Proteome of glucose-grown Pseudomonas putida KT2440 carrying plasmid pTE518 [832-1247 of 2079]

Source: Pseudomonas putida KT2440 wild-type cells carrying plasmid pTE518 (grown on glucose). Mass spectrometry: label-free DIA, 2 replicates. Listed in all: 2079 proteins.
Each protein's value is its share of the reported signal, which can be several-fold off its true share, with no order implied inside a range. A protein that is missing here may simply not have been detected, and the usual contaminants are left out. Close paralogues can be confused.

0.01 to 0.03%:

| symbol | name |
| --- | --- |
| aapQ | General amino acid ABC transporter, permease protein |
| acoA | Acetoin dehydrogenase, alpha subunit |
| aer-2 | Aerotaxis receptor Aer-2 |
| algC | Phosphomannomutase/phosphoglucomutase |
| algT | RNA polymerase sigma factor |
| amgK | N-acetylmuramate/N-acetylglucosamine kinase |
| amtB | Ammonium transporter |
| aspA | Aspartate ammonia-lyase |
| astE | Succinylglutamate desuccinylase |
| betA | Oxygen-dependent choline dehydrogenase |
| bkdR | Transcriptional regulator BkdR |
| catB | Muconate cycloisomerase |
| ccoN-1 | Cytochrome c oxidase, cbb3-type, subunit I |
| cheR2 | Chemotaxis protein methyltransferase Cher2 |
| csuC | Type 1 pili usher pathway chaperone CsuC |
| dacB | D-alanyl-D-alanine carboxypeptidase |
| darP | Dual-action ribosomal maturation protein DarP |
| def1 | Peptide deformylase 1 |
| dnaA | Chromosomal replication initiator protein DnaA |
| dppA | Dipeptide ABC transporter, periplasmic dipeptide-binding protein |
| dppD | Dipeptide ABC transporter, ATP-binding protein |
| estB | Carboxylesterase |
| fadAx | 3-ketoacyl-CoA thiolase |
| fadD2 | Long-chain-fatty-acid--CoA ligase |
| fkpB | Peptidyl-prolyl cis-trans isomerase |
| fliM | Flagellar motor switch protein FliM |
| fliN | Flagellar motor switch protein FliN |
| fmt | Methionyl-tRNA formyltransferase |
| folE1 | GTP cyclohydrolase 1 1 |
| folP | Dihydropteroate synthase |
| fruR | Fructose transport system repressor FruR |
| glgE | Alpha-1,4-glucan:maltose-1-phosphate maltosyltransferase |
| gloA | Lactoylglutathione lyase |
| gloB | Hydroxyacylglutathione hydrolase |
| glpR | Glycerol-3-phosphate regulon repressor |
| gltR-2 | DNA-binding response regulator GltR |
| glxR | 2-hydroxy-3-oxopropionate reductase |
| gshA | Glutamate--cysteine ligase |
| hemC | Porphobilinogen deaminase |
| hemF | Oxygen-dependent coproporphyrinogen-III oxidase |
| hprA | Glycerate dehydrogenase |
| hsdM | Type I restriction-modification system, M subunit |
| hsdR | Type I restriction-modification system, R subunit |
| ibpA | Heat-shock protein IbpA |
| ihfA | Integration host factor subunit alpha |
| ilvA-2 | L-threonine dehydratase |
| ispH | 4-hydroxy-3-methylbut-2-enyl diphosphate reductase |
| kdsA1 | 2-dehydro-3-deoxyphosphooctonate aldolase 1 |
| kdsB | 3-deoxy-manno-octulosonate cytidylyltransferase |
| lepB | Signal peptidase I |
| lptA | Lipopolysaccharide export system protein LptA |
| lpxA | Acyl-[acyl-carrier-protein]--UDP-N-acetylglucosamine O-acyltransferase |
| mcpA | Methyl-accepting chemotaxis protein McpA |
| mdh | Probable malate dehydrogenase |
| metW | Methionine biosynthesis protein |
| minE | Cell division topological specificity factor |
| mnmA | tRNA-specific 2-thiouridylase MnmA |
| msrA | Peptide methionine sulfoxide reductase MsrA |
| mvaB | Hydroxymethylglutaryl-CoA lyase |
| nadB | L-aspartate oxidase |
| nagZ | Beta-hexosaminidase |
| ndh | NADH dehydrogenase |
| nrdB | Ribonucleoside-diphosphate reductase subunit beta |
| nudE | ADP compound hydrolase |
| omlA | Outer membrane protein assembly factor BamE |
| panB | 3-methyl-2-oxobutanoate hydroxymethyltransferase |
| pcaB | 3-carboxy-cis,cis-muconate cycloisomerase |
| pcaD | 3-oxoadipate enol-lactone hydrolase |
| pcaR | Pca regulon regulatory protein |
| pcnB | Poly(A) polymerase I |
| pdxH | Pyridoxine/pyridoxamine 5'-phosphate oxidase |
| pet18 | Aminopyrimidine aminohydrolase |
| pfrA | Transcriptional regulator PfrA |
| phhB | Pterin-4-alpha-carbinolamine dehydratase |
| ppiA | Peptidyl-prolyl cis-trans isomerase |
| PP_0127 | Thiol:disulfide interchange protein |
| PP_0165 | GGDEF domain protein |
| PP_0166 | HlyD family secretion protein |
| PP_0181 | TIGR02647 family protein |
| PP_0228 | Serine acetyltransferase |
| PP_0245 | S1 RNA binding domain protein |
| PP_0321 | L-threonine aldolase |
| PP_0347 | Serine/threonine protein kinase |
| PP_0370 | Acyl-CoA dehydrogenase family protein |
| PP_0382 | Carbon-nitrogen hydrolase family protein |
| PP_0412 | Polyamine ABC transporter, periplasmic polyamine-binding protein |
| PP_0425 | OsmC family protein |
| PP_0584 | Methyl-accepting chemotaxis transducer |
| PP_0586 | Heavy metal translocating P-type ATPase |
| PP_0591 | Adenine deaminase |
| PP_0614 | N-carbamoyl-beta-alanine amidohydrolase, putative |
| PP_0640 | ATPase AAA-type core domain-containing protein |
| PP_0657 | Amino acid ABC transporter, periplasmic amino acid-binding protein, putative |
| PP_0658 | Homocysteine S-methyltransferase family protein |
| PP_0712 | ADP/GDP-polyphosphate phosphotransferase |
| PP_0725 | TPR domain protein |
| PP_0742 | Renalase |
| PP_0797 | DUF2383 domain-containing protein |
| PP_0852 | Transcriptional regulator, Cro/CI family |
| PP_0859 | Carbon-nitrogen hydrolase family protein |
| PP_0884 | Dipeptide ABC transporter, periplasmic peptide-binding protein |
| PP_0886 | DUF541 domain-containing protein |
| PP_0939 | Carbon-nitrogen hydrolase family protein |
| PP_0949 | Nucleotide-binding protein PP_0949 |
| PP_0956 | Phosphatase, YrbI family |
| PP_0957 | Arabinose 5-phosphate isomerase |
| PP_0971 | SnoaL-like domain-containing protein |
| PP_1060 | Glutamate synthase, large subunit, putative |
| PP_1066 | Sigma-54 dependent response regulator |
| PP_1070 | Amino acid ABC transporter, permease protein |
| PP_1098 | ATP-binding protein, Mrp/Nbp35 family |
| PP_1104 | AotO-related protein |
| PP_1122 | OmpA family protein |
| PP_1131 | Outer membrane lipoprotein, putative |
| PP_1134 | FAD-dependent protein C-terminal domain-containing protein |
| PP_1143 | 3-hydroxyisobutyrate dehydrogenase family protein |
| PP_1246 | Conserved domain protein |
| PP_1261 | D-isomer specific 2-hydroxyacid dehydrogenase family protein |
| PP_1302 | GTP cyclohydrolase 1 type 2 homolog |
| PP_1348 | MutT/nudix family protein/thiamine-phosphate pyrophosphorylase, putative |
| PP_1353 | Small-conductance mechanosensitive channel |
| PP_1389 | Oxaloacetate decarboxylase |
| PP_1412 | Enoyl-CoA hydratase/isomerase family protein |
| PP_1494 | Response regulator/GGDEF domain protein |
| PP_1499 | Flavohemoglobin expression-modulating QEGLA motif protein |
| PP_1510 | Carboxyvinyl-carboxyphosphonate phosphorylmutase, putative |
| PP_1518 | DUF4197 domain-containing protein |
| PP_1642 | DNA-3-methyladenine glycosylase I |
| PP_1657 | MazG family protein |
| PP_1721 | Hydrolase, haloacid dehalogenase-like family |
| PP_1821 | Glutathione S-transferase family protein |
| PP_1838 | Sulfatase N-terminal domain-containing protein |
| PP_1866 | Phospho-2-dehydro-3-deoxyheptonate aldolase, class II |
| PP_1877 | GAF domain protein |
| PP_1892 | Dehydrogenase |
| PP_1910 | Large ribosomal RNA subunit accumulation protein YceD |
| PP_1992 | Semialdehyde dehydrogenase family protein |
| PP_2081 | Putative phosphoenolpyruvate synthase regulatory protein |
| PP_2121 | Lipoprotein, putative |
| PP_2144 | Transcriptional regulator, TetR family |
| PP_2233 | Hydrolase, isochorismatase family |
| PP_2307 | CHAD domain-containing protein |
| PP_2308 | Acyl-CoA thioesterase II, putative |
| PP_2337 | Aconitate isomerase |
| PP_2442 | UPF0502 protein PP_2442 |
| PP_2488 | Succinic-semialdehyde dehydrogenase, putative |
| PP_2656 | Phosphate-binding protein PstS |
| PP_2827 | Alcohol dehydrogenase, zinc-containing |
| PP_2867 | Pyridine nucleotide-disulphide oxidoreductase family protein |
| PP_2933 | Glutathione S-transferase family protein |
| PP_2942 | Response regulator |
| PP_3071 | Acetoacetyl-CoA synthetase, putative |
| PP_3095 | Chaperone-associated ATPase, putative |
| PP_3107 | DUF1795 domain-containing protein |
| PP_3115 | ISPpu13, transposase Orf3 |
| PP_3127 | Exopolysaccharide transport protein, putative |
| PP_3134 | Conserved domain protein |
| PP_3135 | Glycosyl transferase, putative |
| PP_3140 | Glycosyl transferase, group 2 family protein |
| PP_3232 | Acetyltransferase, GNAT family |
| PP_3234 | Heat shock protein, HSP20 family |
| PP_3248 | Dyp-type peroxidase family protein |
| PP_3379 | Epimerase KguE, putative |
| PP_3444 | Glyoxalase family protein |
| PP_3547 | Oxidoreductase, short chain dehydrogenase/reductase family |
| PP_3558 | Amino acid transporter, periplasmic amino acid-binding protein, putative |
| PP_3603 | Transcriptional regulator, GntR family |
| PP_3680 | OLD protein-like TOPRIM domain-containing protein |
| PP_3691 | DNA helicase-related protein |
| PP_3768 | Shikimate 5-dehydrogenase/quinate 5-dehydrogenase family protein |
| PP_3804 | Metal ABC transporter substrate-binding protein |
| PP_3909 | Uncharacterized protein |
| PP_3924 | SCP2 domain-containing protein |
| PP_3954 | Periplasmic binding protein, putative |
| PP_4067 | Acetyl-CoA carboxylase, biotin carboxylase, putative |
| PP_4147 | Peptide ABC transporter, periplamic peptide-binding protein |
| PP_4198 | OmpA family protein |
| PP_4213 | Dipeptidase, putative |
| PP_4214 | Aminotransferase, class V |
| PP_4285 | 5-hydroxyisourate hydrolase |
| PP_4499 | Sua5/YciO/YrdC/YwlC family protein |
| PP_4515 | Transcriptional regulator, MarR family |
| PP_4554 | Activator of Hsp90 ATPase homologue 1/2-like C-terminal domain-containing protein |
| PP_4588 | Nitroreductase family protein |
| PP_4646 | Ferredoxin--NADP+ reductase, putative |
| PP_4696 | Nitrogen regulation protein NR(I) |
| PP_4720 | RNA binding protein |
| PP_4789 | Metal ion transporter, putative |
| PP_4863 | Branched-chain amino acid ABC transporter, ATP-binding protein |
| PP_4904 | Motility protein, MotB family |
| PP_4923 | Outer membrane efflux protein |
| PP_4937 | Toluene tolerance protein |
| PP_4939 | Glycosyltransferase family 2 protein |
| PP_5039 | DUF924 domain-containing protein |
| PP_5070 | ParA family protein |
| PP_5077 | SPOR domain-containing protein |
| PP_5084 | Penicillin-binding protein |
| PP_5100 | dITP/XTP pyrophosphatase |
| PP_5112 | Zinc protease, putative |
| PP_5154 | Oxidoreductase, FAD-binding, putative |
| PP_5231 | Hydrolase, haloacid dehalogenase-like family |
| PP_5279 | (S)-ureidoglycine aminohydrolase cupin domain-containing protein |
| PP_5311 | Signal transduction protein |
| PP_5319 | Lipoprotein |
| PP_5332 | Putative glucose-6-phosphate 1-epimerase |
| PP_5391 | Uncharacterized protein |
| pqqC | Pyrroloquinoline-quinone synthase |
| prmB | 50S ribosomal protein L3 glutamine methyltransferase |
| psd | Phosphatidylserine decarboxylase proenzyme |
| pta | Phosphate acetyltransferase |
| ptsN | Phosphotransferase system, nitrogen regulatory IIA protein |
| ptxS | HTH-type transcriptional regulator PtxS |
| pvdE | Pyoverdine ABC export system, permease/ATP-binding protein |
| pvdQ | Acyl-homoserine lactone acylase PvdQ |
| ribA | GTP cyclohydrolase-2 |
| rimO | Ribosomal protein uS12 methylthiotransferase RimO |
| rpoN | RNA polymerase sigma-54 factor |
| rsmI | Ribosomal RNA small subunit methyltransferase I |
| secF | Protein-export membrane protein SecF |
| selD | Selenide, water dikinase |
| tpiA | Triosephosphate isomerase |
| trmA | tRNA/tmRNA (uracil-C(5))-methyltransferase |
| trmB | tRNA (guanine-N(7)-)-methyltransferase |
| trxC | Thioredoxin 2 |
| vacJ | VacJ lipoprotein |
| xanA | Phosphomannomutase |
| xdhB | Xanthine dehydrogenase, XdhB subunit |
| ydiJ | D-2-hydroxyglutarate dehydrogenase |

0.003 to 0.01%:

| gene | protein |
| --- | --- |
| acoC | Acetoin dehydrogenase, dihydrolipoamide acetyltransferase component |
| aguA | Agmatine deiminase |
| aspC | Aspartate aminotransferase |
| atpB | ATP synthase subunit a |
| betB | Betaine aldehyde dehydrogenase |
| bioA | Adenosylmethionine-8-amino-7-oxononanoate aminotransferase |
| bkdA1 | 2-oxoisovalerate dehydrogenase, alpha subunit |
| bkdA2 | 2-oxoisovalerate dehydrogenase, beta subunit |
| braF | Branched-chain amino acid ABC transporter, ATP-binding protein |
| braG | Branched-chain amino acid ABC transporter, ATP-binding protein |
| ccoO-2 | Cytochrome c oxidase, cbb3-type, subunit II |
| cti | Esterified fatty acid cis/trans isomerase |
| cysA | Sulfate/thiosulfate import ATP-binding protein CysA |
| czrR-1 | DNA-binding response regulator CzrR |
| engB | Probable GTP-binding protein EngB |
| era | GTPase Era |
| eutB | Ethanolamine ammonia-lyase, heavy subunit |
| eutC | Ethanolamine ammonia-lyase small subunit |
| fadA | 3-ketoacyl-CoA thiolase |
| fdxA | Ferredoxin 1 |
| flgK | Flagellar hook-associated protein FlgK |
| flgL | Flagellar hook-associated protein FlgL |
| folC | Folylpolyglutamate synthetase |
| fruK | Phosphofructokinase |
| gacA | DNA-binding response regulator GacA |
| gad | Guanine aminohydrolase |
| gcvH1 | Glycine cleavage system H protein 1 |
| hflX | GTPase HflX |
| hisE | Phosphoribosyl-ATP pyrophosphatase |
| lnt | Apolipoprotein N-acyltransferase |
| lpdV | Dihydrolipoyl dehydrogenase |
| lptC | Lipopolysaccharide export system protein LptC |
| lrp | Leucine-responsive regulatory protein |
| mcpP | Methyl-accepting chemotaxis protein McpP |
| metXS | Homoserine O-succinyltransferase |
| mgtB | Magnesium-translocating P-type ATPase |
| minC | Probable septum site-determining protein MinC |
| mnmE | tRNA modification GTPase MnmE |
| mnmG | tRNA uridine 5-carboxymethylaminomethyl modification enzyme MnmG |
| motA | Flagellar motor protein MotA |
| mreC | Rod shape determining protein MreC |
| msbA | ATP-dependent lipid A-core flippase |
| nfuA | Fe/S biogenesis protein NfuA |
| nlpD | Lipoprotein NlpD |
| nudC | NAD-capped RNA hydrolase NudC |
| nuoH | NADH-quinone oxidoreductase subunit H |
| opgH | Glucans biosynthesis glucosyltransferase H |
| oprH | Outer membrane protein H1 |
| pdxB | Erythronate-4-phosphate dehydrogenase |
| pepP | Aminopeptidase P II |
| phnA | PhnA protein |
| phoU | Phosphate-specific transport system accessory protein PhoU |
| PP_0020 | Uncharacterized protein |
| PP_0030 | Histidine kinase |
| PP_0052 | Metallo-beta-lactamase family protein |
| PP_0088 | Luciferase-like monooxygenase |
| PP_0091 | Lipoprotein, putative |
| PP_0122 | DUF2782 domain-containing protein |
| PP_0182 | Uncharacterized protein |
| PP_0201 | YbaK/aminoacyl-tRNA synthetase-associated domain-containing protein |
| PP_0215 | Response regulator |
| PP_0283 | Amino acid ABC transporter, ATP-binding protein |
| PP_0299 | Uncharacterized protein |
| PP_0357 | ACT domain protein |
| PP_0411 | General amino acid ABC transporter, ATP-binding protein |
| PP_0491 | Formate dehydrogenase, cytochrome b556 subunit |
| PP_0550 | NAD(P)-binding domain-containing protein |
| PP_0743 | Conserved protein with NAD(P)-binding Rossmann-fold domain |
| PP_0769 | Sensor histidine kinase |
| PP_0777 | Glutathione peroxidase |
| PP_0803 | Protein secretion ABC efflux system, membrane fusion protein |
| PP_0820 | Acetyltransferase, GNAT family |
| PP_0847 | Ferredoxin, 2Fe-2S |
| PP_0914 | GGDEF domain protein |
| PP_0973 | Nucleoid-associated protein PP_0973 |
| PP_1017 | Sugar ABC transporter, permease protein |
| PP_1058 | peptidoglycan glycosyltransferase |
| PP_1069 | Amino acid ABC transporter, permease protein |
| PP_1087 | Outer membrane protein, OmpA family |
| PP_1113 | Pyridoxal-phosphate dependent enzyme family protein |
| PP_1120 | Uncharacterized protein |
| PP_1214 | Probable transcriptional regulatory protein PP_1214 |
| PP_1232 | Putative beta-barrel assembly-enhancing protease |
| PP_1235 | AhpC/TSA family protein |
| PP_1358 | Heme iron utilization protein |
| PP_1392 | NAD-binding protein, putative |
| PP_1398 | Flavin reductase like domain-containing protein |
| PP_1476 | YaeQ family protein |
| PP_1487 | Tellurite resistance TerB family protein |
| PP_1666 | DUF2066 domain-containing protein |
| PP_1686 | Glutathione peroxidase |
| PP_1722 | ABC transporter, ATP-binding protein |
| PP_1775 | Metallo-beta-lactamase family protein |
| PP_1842 | Glutamine amidotransferase, class I |
| PP_2206 | Peptidase, U32 family |
| PP_2305 | PNPLA domain-containing protein |
| PP_2309 | Terminase |
| PP_2331 | Inactive transglutaminase fused to 7 transmembrane helices |
| PP_2381 | Conserved domain protein |
| PP_2424 | RNA 2',3'-cyclic phosphodiesterase |
| PP_2449 | SPOR domain-containing protein |
| PP_2462 | Lipoprotein |
| PP_2536 | Glutathione S-transferase family protein |
| PP_2550 | Probable transcriptional regulatory protein PP_2550 |
| PP_2700 | AhpC/TSA family protein |
| PP_2875 | Uncharacterized protein |
| PP_2930 | L-serine dehydratase, putative |
| PP_2936 | ABC transporter, ATP-binding protein |
| PP_3019 | Carbon-nitrogen hydrolase family protein |
| PP_3108 | Rhs-related protein |
| PP_3156 | Universal stress protein family |
| PP_3157 | Inositol monophosphatase family protein |
| PP_3186 | Transcriptional activator, putative |
| PP_3530 | S-ureidoglycine aminohydrolase |
| PP_3546 | Sensory box histidine kinase/response regulator |
| PP_3591 | Malate dehydrogenase, putative |
| PP_3636 | Sulfonate ABC transporter, periplasmic sulfonate-binding protein, putative |
| PP_3638 | Acyl-CoA dehydrogenase, putative |
| PP_3644 | Monooxygenase subunit, putative |
| PP_3699 | Uncharacterized protein |
| PP_3720 | NAD(P)H quinone oxidoreductase, putative |
| PP_3738 | Transcriptional regulator VanR, putative |
| PP_3786 | Aminotransferase |
| PP_3827 | Nitronate monooxygenase |
| PP_4035 | Transporter, NCS1 nucleoside transporter family |
| PP_4065 | 3-methylcrotonyl-CoA carboxylase, beta subunit, putative |
| PP_4104 | Glutathione S-transferase family protein |
| PP_4150 | Peptide ABC transporter, ATP-binding protein |
| PP_4200 | Solute-binding protein family 3/N-terminal domain-containing protein |
| PP_4218 | Lipase/esterase family protein |
| PP_4259 | Iron-sulfur cluster-binding protein |
| PP_4260 | FixH family protein |
| PP_4428 | Amino acid ABC transporter, periplasmic amino acid-binding protein |
| PP_4476 | Topoisomerase II |
| PP_4539 | Transcriptional regulator, LysR family |
| PP_4616 | YebG family protein |
| PP_4657 | Metallopeptidase, zinc binding |
| PP_4692 | Aminotransferase, class I |
| PP_4766 | ATP-dependent RNA helicase, DEAD box family |
| PP_4776 | Transcriptional regulator, AsnC family |
| PP_4799 | Muramoyltetrapeptide carboxypeptidase, putative |
| PP_4819 | Zinc finger/thioredoxin putative domain-containing protein |
| PP_4864 | Branched-chain amino acid ABC transporter, ATP-binding protein |
| PP_4905 | Motility protein, MotA family |
| PP_4910 | Histidine kinase |
| PP_4949 | TldD/PmbA family protein |
| PP_4950 | Metalloprotease TldD/E C-terminal domain-containing protein |
| PP_5057 | Peptidase, M23/M37 family |
| PP_5099 | DUF4426 domain-containing protein |
| PP_5157 | Conserved domain protein |
| PP_5174 | Efflux membrane fusion protein, RND family |
| PP_5202 | Cell division protein ZapA |
| PP_5235 | Ubiquinone biosynthesis accessory factor UbiK |
| PP_5252 | Amidohydrolase 3 domain-containing protein |
| PP_5273 | Oxidoreductase, putative |
| PP_5305 | Epimerase/dehydratase-related protein |
| PP_5353 | Tim44-like domain-containing protein |
| pqqB | Coenzyme PQQ synthesis protein B |
| prfA | Peptide chain release factor 1 |
| prpD | 2-methylcitrate dehydratase |
| pstS | Phosphate ABC transporter, periplasmic phosphate-binding protein |
| queA | S-adenosylmethionine:tRNA ribosyltransferase-isomerase |
| quiP | Acyl-homoserine lactone acylase QuiP |
| ribF | Riboflavin biosynthesis protein |
| rimM | Ribosome maturation factor RimM |
| rnd | Ribonuclease D |
| rnt | Ribonuclease T |
| rph | Ribonuclease PH |
| rsmA | Ribosomal RNA small subunit methyltransferase A |
| rsmG | Ribosomal RNA small subunit methyltransferase G |
| sodA | Superoxide dismutase |
| sspA | Stringent starvation protein A |
| surE | 5'-nucleotidase SurE |
| thiE | Thiamine-phosphate synthase |
| thiO | Glycine oxidase |
| tpm | Thiopurine S-methyltransferase |
| trkA | Potassium uptake protein TrkA |
| tsaD | tRNA N6-adenosine threonylcarbamoyltransferase |
| ttg2A | Toluene tolerance ABC efflux transporter, ATP-binding protein |
| ubiF | 2-octaprenyl-3-methyl-6-methoxy-1,4-benzoquinol hydroxylase |
| ubiG | Ubiquinone biosynthesis O-methyltransferase |
| ureC | Urease subunit alpha |
| uvrB | UvrABC system protein B |
| uvrD | DNA helicase |
| waaF | Heptosyltransferase II |
| wrbA | NAD(P)H dehydrogenase (quinone) |
| xdhA | Xanthine dehydrogenase, XdhA subunit |
| zapE | Cell division protein ZapE |